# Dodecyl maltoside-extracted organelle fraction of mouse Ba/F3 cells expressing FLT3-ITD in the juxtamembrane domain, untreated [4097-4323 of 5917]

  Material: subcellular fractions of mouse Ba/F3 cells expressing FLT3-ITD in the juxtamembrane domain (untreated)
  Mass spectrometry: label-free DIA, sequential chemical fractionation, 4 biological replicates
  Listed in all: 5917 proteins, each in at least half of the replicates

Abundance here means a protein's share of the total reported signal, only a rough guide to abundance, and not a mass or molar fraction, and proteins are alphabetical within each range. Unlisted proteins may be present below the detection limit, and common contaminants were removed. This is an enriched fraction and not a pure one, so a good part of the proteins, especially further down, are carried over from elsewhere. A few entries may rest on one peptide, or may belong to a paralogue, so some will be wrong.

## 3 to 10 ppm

| Gene | Name |
| --- | --- |
| 1700025G04Rik |  |
| Abi1 | Abl interactor 1 |
| Adprhl2 |  |
| Anapc5 | Anaphase-promoting complex subunit 5 |
| Angel2 | Protein angel homolog 2 |
| Appl2 | DCC-interacting protein 13-beta |
| Arhgap6 | Rho GTPase-activating protein 6 |
| Arl10 | ADP-ribosylation factor-like protein 10 |
| Armc6 | Armadillo repeat-containing protein 6 |
| Armt1 | Damage-control phosphatase ARMT1 |
| Ash2l | Set1/Ash2 histone methyltransferase complex subunit ASH2 |
| Atp7b | Copper-transporting ATPase 2 |
| Atrx | Transcriptional regulator ATRX |
| Banp | Protein BANP |
| Bcl7c | B-cell CLL/lymphoma 7 protein family member C |
| Blvra | Biliverdin reductase A |
| Brca1 | Breast cancer type 1 susceptibility protein homolog |
| Brd4 | Bromodomain-containing protein 4 |
| Btaf1 |  |
| Btd | Biotinidase |
| Btk | Tyrosine-protein kinase BTK |
| Capn2 | Calpain-2 catalytic subunit |
| Cbfa2t3 | Protein CBFA2T3 |
| Cblb | E3 ubiquitin-protein ligase CBL-B |
| Cbll1 | E3 ubiquitin-protein ligase Hakai |
| Ccdc9 | Coiled-coil domain-containing protein 9 |
| Ccnb1 | G2/mitotic-specific cyclin-B1 |
| Ccz1 | Vacuolar fusion protein CCZ1 homolog |
| Cd2ap | CD2-associated protein |
| Cd3eap |  |
| Cdk2 | Cyclin-dependent kinase 2 |
| Chd1l | Chromodomain-helicase-DNA-binding protein 1-like |
| Chst11 | Carbohydrate sulfotransferase 11 |
| Ciao1 | Probable cytosolic iron-sulfur protein assembly protein CIAO1 |
| Ciao2a | Cytosolic iron-sulfur assembly component 2A |
| Clcn6 | H(+)/Cl(-) exchange transporter 6 |
| Clec4a4 |  |
| Cmtm6 | CKLF-like MARVEL transmembrane domain-containing protein 6 |
| Cnot11 | CCR4-NOT transcription complex subunit 11 |
| Cnot6l | CCR4-NOT transcription complex subunit 6-like |
| Cntnap1 | Contactin-associated protein 1 |
| Cops7a | COP9 signalosome complex subunit 7a |
| Crot | Peroxisomal carnitine O-octanoyltransferase |
| Crtap | Cartilage-associated protein |
| Csnk1d | Casein kinase I isoform delta |
| Cul4b | Cullin-4B |
| Cwc25 | Pre-mRNA-splicing factor CWC25 homolog |
| Dcp1a | mRNA-decapping enzyme 1A |
| Ddx10 | Probable ATP-dependent RNA helicase DDX10 |
| Ddx41 | Probable ATP-dependent RNA helicase DDX41 |
| Ddx49 | Probable ATP-dependent RNA helicase DDX49 |
| Dhx16 |  |
| Dnph1 | 5-hydroxymethyl-dUMP N-hydrolase |
| Dpy19l3 | Protein C-mannosyl-transferase DPY19L3 |
| Dusp3 | Dual specificity protein phosphatase 3 |
| Dynlrb1 | Dynein light chain roadblock-type 1 |
| Ebag9 | Receptor-binding cancer antigen expressed on SiSo cells |
| Ecd | Protein ecdysoneless homolog |
| Eed | Polycomb protein EED |
| EEF1AKNMT |  |
| Eif1ad | Probable RNA-binding protein EIF1AD |
| Eif2ak2 | Interferon-induced, double-stranded RNA-activated protein kinase |
| Eif2d | Eukaryotic translation initiation factor 2D |
| Entpd7 | Ectonucleoside triphosphate diphosphohydrolase 7 |
| Exoc1 | Exocyst complex component 1 |
| Exoc4 | Exocyst complex component 4 |
| Fam91a1 | Protein FAM91A1 |
| Fastkd1 | FAST kinase domain-containing protein 1, mitochondrial |
| Fem1b | Protein fem-1 homolog B |
| Fgl2 | Fibroleukin |
| Fyb1 | FYN-binding protein 1 |
| Gabarap | Gamma-aminobutyric acid receptor-associated protein |
| Gdap2 | Ganglioside-induced differentiation-associated protein 2 |
| Gfpt1 | Glutamine--fructose-6-phosphate aminotransferase [isomerizing] 1 |
| Gmpr2 | GMP reductase 2 |
| Golga3 | Golgin subfamily A member 3 |
| Gpat3 | Glycerol-3-phosphate acyltransferase 3 |
| Gpsm3 | G-protein-signaling modulator 3 |
| Gramd1b | Protein Aster-B |
| Gsdmdc1 |  |
| Gsk3b | Glycogen synthase kinase-3 beta |
| Gtf2b | Transcription initiation factor IIB |
| Gtf2f2 | General transcription factor IIF subunit 2 |
| Heatr5b | HEAT repeat-containing protein 5B |
| Herpud2 | Homocysteine-responsive endoplasmic reticulum-resident ubiquitin-like domain member 2 protein |
| Hook3 | Protein Hook homolog 3 |
| Hpf1 | Histone PARylation factor 1 |
| Htatsf1 | 17S U2 SnRNP complex component HTATSF1 |
| Hypk | Huntingtin-interacting protein K |
| Ints1 | Integrator complex subunit 1 |
| IntS13 | Integrator complex subunit 13 |
| Ints2 | Integrator complex subunit 2 |
| Ints3 | Integrator complex subunit 3 |
| Irak3 | Interleukin-1 receptor-associated kinase 3 |
| Irf2bp1 | Interferon regulatory factor 2-binding protein 1 |
| Irf3 | Interferon regulatory factor 3 |
| Jund | Transcription factor JunD |
| Kif15 | Kinesin-like protein KIF15 |
| Kif23 | Kinesin-like protein KIF23 |
| Lrp8 | Low-density lipoprotein receptor-related protein 8 |
| Lrrc40 | Leucine-rich repeat-containing protein 40 |
| Lrrc8b | Volume-regulated anion channel subunit LRRC8B |
| Lxn | Latexin |
| Lyrm1 | LYR motif-containing protein 1 |
| Lzic | Protein LZIC |
| Mark2 | Serine/threonine-protein kinase MARK2 |
| Max | Protein max |
| Mbnl1 | Muscleblind-like protein 1 |
| Mbtps2 | Membrane-bound transcription factor site-2 protease |
| Mdc1 | Mediator of DNA damage checkpoint protein 1 |
| Med1 | Mediator of RNA polymerase II transcription subunit 1 |
| Mfsd13a | Transmembrane protein 180 |
| Mgat5 | Alpha-1,6-mannosylglycoprotein 6-beta-N-acetylglucosaminyltransferase A |
| Mindy1 | Ubiquitin carboxyl-terminal hydrolase MINDY-1 |
| Mlf2 | Myeloid leukemia factor 2 |
| Mmadhc | Cobalamin trafficking protein CblD |
| Morc2a | ATPase MORC2A |
| Morf4l2 | Mortality factor 4-like protein 2 |
| Mp68 |  |
| Mphosph10 | U3 small nucleolar ribonucleoprotein protein MPP10 |
| Msl1 | Male-specific lethal 1 homolog |
| Mt1 | Metallothionein-1 |
| Nae1 | NEDD8-activating enzyme E1 regulatory subunit |
| Nat8f4 |  |
| Nedd4l | E3 ubiquitin-protein ligase NEDD4-like |
| Nelfb | Negative elongation factor B |
| Nenf | Neudesin |
| Ngly1 | Peptide-N(4)-(N-acetyl-beta-glucosaminyl)asparagine amidase |
| Nipa2 | Magnesium transporter NIPA2 |
| Nkapd1 |  |
| Nsmce2 | E3 SUMO-protein ligase NSE2 |
| Nup188 | Nucleoporin NUP188 |
| Nus1 | Dehydrodolichyl diphosphate synthase complex subunit Nus1 |
| Osbpl5 | Oxysterol-binding protein-related protein 5 |
| Otud4 | OTU domain-containing protein 4 |
| Parp2 | Poly [ADP-ribose] polymerase 2 |
| Patl1 | Protein PAT1 homolog 1 |
| Pde6d | Retinal rod rhodopsin-sensitive cGMP 3',5'-cyclic phosphodiesterase subunit delta |
| Pdk4 | [Pyruvate dehydrogenase (acetyl-transferring)] kinase isozyme 4, mitochondrial |
| Pef1 | Peflin |
| Pgap3 | GPI-specific phospholipase A2-like PGAP3 |
| Pgm2 | Phosphopentomutase |
| Pmm2 | Phosphomannomutase 2 |
| Pole3 | DNA polymerase epsilon subunit 3 |
| Polr1a | DNA-directed RNA polymerase I subunit RPA1 |
| Pomt1 | Protein O-mannosyl-transferase 1 |
| Ppfia1 |  |
| Ppil2 | RING-type E3 ubiquitin-protein ligase PPIL2 |
| Ppp2r5a | Serine/threonine-protein phosphatase 2A 56 kDa regulatory subunit alpha isoform |
| Ppp2r5c | Serine/threonine-protein phosphatase 2A 56 kDa regulatory subunit gamma isoform |
| Ppp2r5d |  |
| Ppp4c | Serine/threonine-protein phosphatase 4 catalytic subunit |
| Ppp6c | Serine/threonine-protein phosphatase 6 catalytic subunit |
| Pros1 | Vitamin K-dependent protein S |
| Prpsap2 | Phosphoribosyl pyrophosphate synthase-associated protein 2 |
| Pstpip2 | Proline-serine-threonine phosphatase-interacting protein 2 |
| Ptp4a1 | Protein tyrosine phosphatase type IVA 1 |
| Ptpn12 | Tyrosine-protein phosphatase non-receptor type 12 |
| Rab5if | GEL complex subunit OPTI |
| Rapgef6 |  |
| Recql | ATP-dependent DNA helicase Q1 |
| Rela | Transcription factor p65 |
| Reps1 | RalBP1-associated Eps domain-containing protein 1 |
| Rhbdd3 | Rhomboid domain-containing protein 3 |
| Ripor1 | Rho family-interacting cell polarization regulator 1 |
| Rnaseh2c | Ribonuclease H2 subunit C |
| Rngtt | mRNA-capping enzyme |
| Rpap3 | RNA polymerase II-associated protein 3 |
| Rpl7l1 | Large ribosomal subunit protein uL30-like 1 |
| Runx1 | Runt-related transcription factor 1 |
| Saysd1 | SAYSvFN domain-containing protein 1 |
| Selenos | Selenoprotein S |
| Sep-11 |  |
| Setd7 | Histone-lysine N-methyltransferase SETD7 |
| Sgms1 | Phosphatidylcholine:ceramide cholinephosphotransferase 1 |
| Sh3glb2 | Endophilin-B2 |
| Sipa1 | Signal-induced proliferation-associated protein 1 |
| Slc16a6 | Monocarboxylate transporter 7 |
| Slc39a14 | Metal cation symporter ZIP14 |
| Slc4a1ap |  |
| Soat2 | Sterol O-acyltransferase 2 |
| Sord | Sorbitol dehydrogenase |
| Spats2 | Spermatogenesis-associated serine-rich protein 2 |
| Spi1 | Transcription factor PU.1 |
| Stag2 | Cohesin subunit SA-2 |
| Stat5b | Signal transducer and activator of transcription 5B |
| Stxbp1 | Syntaxin-binding protein 1 |
| Sun1 | SUN domain-containing protein 1 |
| Tacc3 | Transforming acidic coiled-coil-containing protein 3 |
| Tagln3 | Transgelin-3 |
| Taok3 | Serine/threonine-protein kinase TAO3 |
| Tatdn1 | Deoxyribonuclease TATDN1 |
| Tbl1x | F-box-like/WD repeat-containing protein TBL1X |
| Tcf25 | Ribosome quality control complex subunit TCF25 |
| Tdp2 | Tyrosyl-DNA phosphodiesterase 2 |
| Tk2 | Thymidine kinase 2, mitochondrial |
| Tldc1 |  |
| Tlr2 | Toll-like receptor 2 |
| Tmem101 | Transmembrane protein 101 |
| Tmem260 | Protein O-mannosyl-transferase TMEM260 |
| Tmem35b | Transmembrane protein 35B |
| Tmem63b | Mechanosensitive cation channel TMEM63B |
| Tmem65 | Transmembrane protein 65 |
| Tomm34 | Mitochondrial import receptor subunit TOM34 |
| Tpm4 | Tropomyosin alpha-4 chain |
| Trim32 | E3 ubiquitin-protein ligase TRIM32 |
| Ttf1 | Transcription termination factor 1 |
| Ttk | Dual specificity protein kinase TTK |
| Tubgcp2 | Gamma-tubulin complex component 2 |
| Twf2 | Twinfilin-2 |
| Tyms | Thymidylate synthase |
| Uap1l1 | UDP-N-acetylhexosamine pyrophosphorylase-like protein 1 |
| Ube2o | (E3-independent) E2 ubiquitin-conjugating enzyme UBE2O |
| Ube2v2 | Ubiquitin-conjugating enzyme E2 variant 2 |
| Ube3a | Ubiquitin-protein ligase E3A |
| Ube4b | Ubiquitin conjugation factor E4 B |
| Uimc1 | BRCA1-A complex subunit RAP80 |
| Vps13b | Intermembrane lipid transfer protein VPS13B |
| Vps41 | Vacuolar protein sorting-associated protein 41 homolog |
| Vps8 | Vacuolar protein sorting-associated protein 8 homolog |
| Vta1 | Vacuolar protein sorting-associated protein VTA1 homolog |
| Wbp2 | WW domain-binding protein 2 |
| Wdr77 | Methylosome protein WDR77 |
| Xpo5 | Exportin-5 |
| Yy1 | Transcriptional repressor protein YY1 |
| Zcchc17 | Zinc finger CCHC domain-containing protein 17 |
| Zmat2 | Zinc finger matrin-type protein 2 |